Title: 11,12-DHET

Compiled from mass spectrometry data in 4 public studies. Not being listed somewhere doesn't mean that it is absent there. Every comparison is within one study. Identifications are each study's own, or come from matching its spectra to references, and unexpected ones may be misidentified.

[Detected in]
- blood plasma (Homo sapiens); 1 study
- lung (Mus musculus); 1 study
- spleen (Mus musculus); 1 study
- colon (Mus musculus); 1 study